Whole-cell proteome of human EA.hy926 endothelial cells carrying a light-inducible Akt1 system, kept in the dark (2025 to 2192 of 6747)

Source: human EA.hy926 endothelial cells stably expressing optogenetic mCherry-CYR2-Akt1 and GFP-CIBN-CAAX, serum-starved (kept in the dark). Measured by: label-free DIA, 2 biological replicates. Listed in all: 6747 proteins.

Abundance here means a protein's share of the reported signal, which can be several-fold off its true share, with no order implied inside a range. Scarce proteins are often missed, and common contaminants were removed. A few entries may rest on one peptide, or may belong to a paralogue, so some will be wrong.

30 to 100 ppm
{"gene": "ABI1", "accession": "Q8IZP0", "description": "Abl interactor 1"}
{"gene": "ACAD9", "accession": "Q9H845", "description": "Complex I assembly factor ACAD9, mitochondrial"}
{"gene": "ADAM10", "accession": "O14672", "description": "Disintegrin and metalloproteinase domain-containing protein 10"}
{"gene": "APOBEC3B", "accession": "Q9UH17", "description": "DNA dC->dU-editing enzyme APOBEC-3B"}
{"gene": "AQR", "accession": "O60306", "description": "RNA helicase aquarius"}
{"gene": "ARAP3", "accession": "Q8WWN8", "description": "Arf-GAP with Rho-GAP domain, ANK repeat and PH domain-containing protein 3"}
{"gene": "ARFGAP2", "accession": "Q8N6H7", "description": "ADP-ribosylation factor GTPase-activating protein 2"}
{"gene": "ARFGEF2", "accession": "Q9Y6D5", "description": "Brefeldin A-inhibited guanine nucleotide-exchange protein 2"}
{"gene": "ATP1B1", "accession": "P05026", "description": "Sodium/potassium-transporting ATPase subunit beta-1"}
{"gene": "ATP5F1E", "accession": "P56381", "description": "ATP synthase F(1) complex subunit epsilon, mitochondrial"}
{"gene": "ATP6V1C1", "accession": "P21283", "description": "V-type proton ATPase subunit C 1"}
{"gene": "C2CD5", "accession": "Q86YS7", "description": "C2 domain-containing protein 5"}
{"gene": "CASP4", "accession": "P49662", "description": "Caspase-4"}
{"gene": "CCDC50", "accession": "Q8IVM0", "description": "Coiled-coil domain-containing protein 50"}
{"gene": "CD93", "accession": "Q9NPY3", "description": "Complement component C1q receptor"}
{"gene": "CDK11B", "accession": "P21127", "description": "Cyclin-dependent kinase 11B"}
{"gene": "CDK5", "accession": "Q00535", "description": "Cyclin-dependent kinase 5"}
{"gene": "CEPT1", "accession": "Q9Y6K0", "description": "Choline/ethanolaminephosphotransferase 1"}
{"gene": "CGGBP1", "accession": "Q9UFW8", "description": "CGG triplet repeat-binding protein 1"}
{"gene": "CHP1", "accession": "Q99653", "description": "Calcineurin B homologous protein 1"}
{"gene": "CLPB", "accession": "Q9H078", "description": "Mitochondrial disaggregase"}
{"gene": "CMTM3", "accession": "Q96MX0", "description": "CKLF-like MARVEL transmembrane domain-containing protein 3"}
{"gene": "COASY", "accession": "Q13057", "description": "Bifunctional coenzyme A synthase"}
{"gene": "COIL", "accession": "P38432", "description": "Coilin"}
{"gene": "COPS7A", "accession": "Q9UBW8", "description": "COP9 signalosome complex subunit 7a"}
{"gene": "CRNKL1", "accession": "Q9BZJ0", "description": "Crooked neck-like protein 1"}
{"gene": "CUTA", "accession": "O60888", "description": "Protein CutA"}
{"gene": "DCTN6", "accession": "O00399", "description": "Dynactin subunit 6"}
{"gene": "DPM1", "accession": "O60762", "description": "Dolichol-phosphate mannosyltransferase subunit 1"}
{"gene": "DST", "accession": "Q03001", "description": "Dystonin"}
{"gene": "ECH1", "accession": "Q13011", "description": "Delta(3,5)-Delta(2,4)-dienoyl-CoA isomerase, mitochondrial"}
{"gene": "ECSCR", "accession": "Q19T08", "description": "Endothelial cell-specific chemotaxis regulator"}
{"gene": "EIF4G3", "accession": "O43432", "description": "Eukaryotic translation initiation factor 4 gamma 3"}
{"gene": "ENAH", "accession": "Q8N8S7", "description": "Protein enabled homolog"}
{"gene": "EPS15L1", "accession": "Q9UBC2", "description": "Epidermal growth factor receptor substrate 15-like 1"}
{"gene": "ERAL1", "accession": "O75616", "description": "GTPase Era, mitochondrial"}
{"gene": "ESAM", "accession": "Q96AP7", "description": "Endothelial cell-selective adhesion molecule"}
{"gene": "EXOSC2", "accession": "Q13868", "description": "Exosome complex component RRP4"}
{"gene": "FAF1", "accession": "Q9UNN5", "description": "FAS-associated factor 1"}
{"gene": "FAM114A1", "accession": "Q8IWE2", "description": "Protein NOXP20"}
{"gene": "FAM162A", "accession": "Q96A26", "description": "Protein FAM162A"}
{"gene": "FAR1", "accession": "Q8WVX9", "description": "Fatty acyl-CoA reductase 1"}
{"gene": "FKBP14", "accession": "Q9NWM8", "description": "Peptidyl-prolyl cis-trans isomerase FKBP14"}
{"gene": "GEMIN5", "accession": "Q8TEQ6", "description": "Gem-associated protein 5"}
{"gene": "GLYR1", "accession": "Q49A26", "description": "Cytokine-like nuclear factor N-PAC"}
{"gene": "GPX8", "accession": "Q8TED1", "description": "Probable glutathione peroxidase 8"}
{"gene": "GTF2F2", "accession": "P13984", "description": "General transcription factor IIF subunit 2"}
{"gene": "HCCS", "accession": "P53701", "description": "Holocytochrome c-type synthase"}
{"gene": "HEATR5A", "accession": "Q86XA9", "description": "HEAT repeat-containing protein 5A"}
{"gene": "HMOX2", "accession": "P30519", "description": "Heme oxygenase 2"}
{"gene": "HSPB6", "accession": "O14558", "description": "Heat shock protein beta-6"}
{"gene": "IDE", "accession": "P14735", "description": "Insulin-degrading enzyme"}
{"gene": "IDH3B", "accession": "O43837", "description": "Isocitrate dehydrogenase [NAD] subunit beta, mitochondrial"}
{"gene": "IDH3G", "accession": "P51553", "description": "Isocitrate dehydrogenase [NAD] subunit gamma, mitochondrial"}
{"gene": "IFI35", "accession": "P80217", "description": "Interferon-induced 35 kDa protein"}
{"gene": "IMP3", "accession": "Q9NV31", "description": "U3 small nucleolar ribonucleoprotein protein IMP3"}
{"gene": "IMP4", "accession": "Q96G21", "description": "U3 small nucleolar ribonucleoprotein protein IMP4"}
{"gene": "ITPK1", "accession": "Q13572", "description": "Inositol-tetrakisphosphate 1-kinase"}
{"gene": "KCTD12", "accession": "Q96CX2", "description": "BTB/POZ domain-containing protein KCTD12"}
{"gene": "KLC2", "accession": "Q9H0B6", "description": "Kinesin light chain 2"}
{"gene": "LAMTOR3", "accession": "Q9UHA4", "description": "Ragulator complex protein LAMTOR3"}
{"gene": "LANCL1", "accession": "O43813", "description": "Glutathione S-transferase LANCL1"}
{"gene": "LARS2", "accession": "Q15031", "description": "Leucine--tRNA ligase, mitochondrial"}
{"gene": "LAS1L", "accession": "Q9Y4W2", "description": "Ribosomal biogenesis protein LAS1L"}
{"gene": "LBR", "accession": "Q14739", "description": "Delta(14)-sterol reductase LBR"}
{"gene": "LIG3", "accession": "P49916", "description": "DNA ligase 3"}
{"gene": "LNPEP", "accession": "Q9UIQ6", "description": "Leucyl-cystinyl aminopeptidase"}
{"gene": "LRRC40", "accession": "Q9H9A6", "description": "Leucine-rich repeat-containing protein 40"}
{"gene": "LSM6", "accession": "P62312", "description": "U6 snRNA-associated Sm-like protein LSm6"}
{"gene": "MAX", "accession": "P61244", "description": "Protein max"}
{"gene": "MCRIP1", "accession": "C9JLW8", "description": "Mapk-regulated corepressor-interacting protein 1"}
{"gene": "METAP1", "accession": "P53582", "description": "Methionine aminopeptidase 1"}
{"gene": "MMS19", "accession": "Q96T76", "description": "MMS19 nucleotide excision repair protein homolog"}
{"gene": "MOGS", "accession": "Q13724", "description": "Mannosyl-oligosaccharide glucosidase"}
{"gene": "MRPL15", "accession": "Q9P015", "description": "Large ribosomal subunit protein uL15m"}
{"gene": "MRPL2", "accession": "Q5T653", "description": "Large ribosomal subunit protein uL2m"}
{"gene": "MRPS26", "accession": "Q9BYN8", "description": "Small ribosomal subunit protein mS26"}
{"gene": "MTHFD2", "accession": "P13995", "description": "Bifunctional methylenetetrahydrofolate dehydrogenase/cyclohydrolase, mitochondrial"}
{"gene": "MTX1", "accession": "Q13505", "description": "Metaxin-1"}
{"gene": "MYO1D", "accession": "O94832", "description": "Unconventional myosin-Id"}
{"gene": "NACC1", "accession": "Q96RE7", "description": "Nucleus accumbens-associated protein 1"}
{"gene": "NCSTN", "accession": "Q92542", "description": "Nicastrin"}
{"gene": "NDUFB3", "accession": "O43676", "description": "NADH dehydrogenase [ubiquinone] 1 beta subcomplex subunit 3"}
{"gene": "NDUFS5", "accession": "O43920", "description": "NADH dehydrogenase [ubiquinone] iron-sulfur protein 5"}
{"gene": "NDUFS8", "accession": "O00217", "description": "NADH dehydrogenase [ubiquinone] iron-sulfur protein 8, mitochondrial"}
{"gene": "NELFE", "accession": "P18615", "description": "Negative elongation factor E"}
{"gene": "NIPSNAP2", "accession": "O75323", "description": "Protein NipSnap homolog 2"}
{"gene": "NOSIP", "accession": "Q9Y314", "description": "Nitric oxide synthase-interacting protein"}
{"gene": "NPC1", "accession": "O15118", "description": "NPC intracellular cholesterol transporter 1"}
{"gene": "NUP155", "accession": "O75694", "description": "Nuclear pore complex protein Nup155"}
{"gene": "NUP50", "accession": "Q9UKX7", "description": "Nuclear pore complex protein Nup50"}
{"gene": "PAPOLA", "accession": "P51003", "description": "Poly(A) polymerase alpha"}
{"gene": "PCK2", "accession": "Q16822", "description": "Phosphoenolpyruvate carboxykinase [GTP], mitochondrial"}
{"gene": "PDCD11", "accession": "Q14690", "description": "Protein RRP5 homolog"}
{"gene": "PDHX", "accession": "O00330", "description": "Pyruvate dehydrogenase protein X component, mitochondrial"}
{"gene": "PDPR", "accession": "Q8NCN5", "description": "Pyruvate dehydrogenase phosphatase regulatory subunit, mitochondrial"}
{"gene": "PGM1", "accession": "P36871", "description": "Phosphoglucomutase-1"}
{"gene": "PGM2L1", "accession": "Q6PCE3", "description": "Glucose 1,6-bisphosphate synthase"}
{"gene": "PHAX", "accession": "Q9H814", "description": "Phosphorylated adapter RNA export protein"}
{"gene": "PKN2", "accession": "Q16513", "description": "Serine/threonine-protein kinase N2"}
{"gene": "PLK2", "accession": "Q9NYY3", "description": "Serine/threonine-protein kinase PLK2"}
{"gene": "POLD1", "accession": "P28340", "description": "DNA polymerase delta catalytic subunit"}
{"gene": "POLE3", "accession": "Q9NRF9", "description": "DNA polymerase epsilon subunit 3"}
{"gene": "PPIL3", "accession": "Q9H2H8", "description": "Peptidyl-prolyl cis-trans isomerase-like 3"}
{"gene": "PPP1R18", "accession": "Q6NYC8", "description": "Phostensin"}
{"gene": "PPP1R7", "accession": "Q15435", "description": "Protein phosphatase 1 regulatory subunit 7"}
{"gene": "PPP1R8", "accession": "Q12972", "description": "Nuclear inhibitor of protein phosphatase 1"}
{"gene": "PPP4R3A", "accession": "Q6IN85", "description": "Serine/threonine-protein phosphatase 4 regulatory subunit 3A"}
{"gene": "PPP6R3", "accession": "Q5H9R7", "description": "Serine/threonine-protein phosphatase 6 regulatory subunit 3"}
{"gene": "PRCP", "accession": "P42785", "description": "Lysosomal Pro-X carboxypeptidase"}
{"gene": "PRKCA", "accession": "P17252", "description": "Protein kinase C alpha type"}
{"gene": "PRMT3", "accession": "O60678", "description": "Protein arginine N-methyltransferase 3"}
{"gene": "PRODH", "accession": "O43272", "description": "Proline dehydrogenase 1, mitochondrial"}
{"gene": "PTCD3", "accession": "Q96EY7", "description": "Small ribosomal subunit protein mS39"}
{"gene": "PTPRF", "accession": "P10586", "description": "Receptor-type tyrosine-protein phosphatase F"}
{"gene": "PTX3", "accession": "P26022", "description": "Pentraxin-related protein PTX3"}
{"gene": "RAB1A", "accession": "P62820", "description": "Ras-related protein Rab-1A"}
{"gene": "RABL6", "accession": "Q3YEC7", "description": "Rab-like protein 6"}
{"gene": "RAC2", "accession": "P15153", "description": "Ras-related C3 botulinum toxin substrate 2"}
{"gene": "RAMAC", "accession": "Q9BTL3", "description": "RNA guanine-N7 methyltransferase activating subunit"}
{"gene": "RAP1BL", "accession": "A6NIZ1", "description": "Ras-related protein Rap-1b-like protein"}
{"gene": "RAP2B", "accession": "P61225", "description": "Ras-related protein Rap-2b"}
{"gene": "RBMS3", "accession": "Q6XE24", "description": "RNA-binding motif, single-stranded-interacting protein 3"}
{"gene": "RPRD1A", "accession": "Q96P16", "description": "Regulation of nuclear pre-mRNA domain-containing protein 1A"}
{"gene": "RRP1", "accession": "P56182", "description": "Ribosomal RNA processing protein 1 homolog A"}
{"gene": "SAMD9", "accession": "Q5K651", "description": "Sterile alpha motif domain-containing protein 9"}
{"gene": "SAR1A", "accession": "Q9NR31", "description": "Small COPII coat GTPase SAR1A"}
{"gene": "SCO1", "accession": "O75880", "description": "Protein SCO1 homolog, mitochondrial"}
{"gene": "SCRN1", "accession": "Q12765", "description": "Secernin-1"}
{"gene": "SDHA", "accession": "P31040", "description": "Succinate dehydrogenase [ubiquinone] flavoprotein subunit, mitochondrial"}
{"gene": "SDSL", "accession": "Q96GA7", "description": "Serine dehydratase-like"}
{"gene": "SENP3", "accession": "Q9H4L4", "description": "Sentrin-specific protease 3"}
{"gene": "SEPHS1", "accession": "P49903", "description": "Selenide, water dikinase 1"}
{"gene": "SMARCA4", "accession": "P51532", "description": "SWI/SNF-related matrix-associated actin-dependent regulator of chromatin subfamily A member 4"}
{"gene": "SNAPIN", "accession": "O95295", "description": "SNARE-associated protein Snapin"}
{"gene": "SOD2", "accession": "P04179", "description": "Superoxide dismutase [Mn], mitochondrial"}
{"gene": "SPATS2", "accession": "Q86XZ4", "description": "Spermatogenesis-associated serine-rich protein 2"}
{"gene": "SPRYD4", "accession": "Q8WW59", "description": "SPRY domain-containing protein 4"}
{"gene": "SRRM1", "accession": "Q8IYB3", "description": "Serine/arginine repetitive matrix protein 1"}
{"gene": "STX8", "accession": "Q9UNK0", "description": "Syntaxin-8"}
{"gene": "SUCLA2", "accession": "Q9P2R7", "description": "Succinate--CoA ligase [ADP-forming] subunit beta, mitochondrial"}
{"gene": "SUMO2", "accession": "P61956", "description": "Small ubiquitin-related modifier 2"}
{"gene": "SUPT5H", "accession": "O00267", "description": "Transcription elongation factor SPT5"}
{"gene": "SVIP", "accession": "Q8NHG7", "description": "Small VCP/p97-interacting protein"}
{"gene": "SYMPK", "accession": "Q92797", "description": "Symplekin"}
{"gene": "TAOK3", "accession": "Q9H2K8", "description": "Serine/threonine-protein kinase TAO3"}
{"gene": "TBL3", "accession": "Q12788", "description": "Transducin beta-like protein 3"}
{"gene": "TGFBI", "accession": "Q15582", "description": "Transforming growth factor-beta-induced protein ig-h3"}
{"gene": "TIMM44", "accession": "O43615", "description": "Mitochondrial import inner membrane translocase subunit TIM44"}
{"gene": "TM9SF3", "accession": "Q9HD45", "description": "Transmembrane 9 superfamily member 3"}
{"gene": "TOMM20", "accession": "Q15388", "description": "Mitochondrial import receptor subunit TOM20 homolog"}
{"gene": "TOMM70", "accession": "O94826", "description": "Mitochondrial import receptor subunit TOM70"}
{"gene": "TRIP6", "accession": "Q15654", "description": "Thyroid receptor-interacting protein 6"}
{"gene": "TRMT5", "accession": "Q32P41", "description": "tRNA (guanine(37)-N(1))-methyltransferase"}
{"gene": "UBE2C", "accession": "O00762", "description": "Ubiquitin-conjugating enzyme E2 C"}
{"gene": "UBFD1", "accession": "O14562", "description": "Ubiquitin domain-containing protein UBFD1"}
{"gene": "UQCRQ", "accession": "O14949", "description": "Cytochrome b-c1 complex subunit 8"}
{"gene": "UTP18", "accession": "Q9Y5J1", "description": "U3 small nucleolar RNA-associated protein 18 homolog"}
{"gene": "UTP4", "accession": "Q969X6", "description": "U3 small nucleolar RNA-associated protein 4 homolog"}
{"gene": "VTA1", "accession": "Q9NP79", "description": "Vacuolar protein sorting-associated protein VTA1 homolog"}
{"gene": "WBP2", "accession": "Q969T9", "description": "WW domain-binding protein 2"}
{"gene": "WNK1", "accession": "Q9H4A3", "description": "Serine/threonine-protein kinase WNK1"}
{"gene": "YY1", "accession": "P25490", "description": "Transcriptional repressor protein YY1"}
{"gene": "YY2", "accession": "O15391", "description": "Transcription factor YY2"}
{"gene": "ZFAND5", "accession": "O76080", "description": "AN1-type zinc finger protein 5"}
{"gene": "ZPR1", "accession": "O75312", "description": "Zinc finger protein ZPR1"}
{"gene": "ZRANB2", "accession": "O95218", "description": "Zinc finger Ran-binding domain-containing protein 2"}
{"gene": "ZW10", "accession": "O43264", "description": "Centromere/kinetochore protein zw10 homolog"}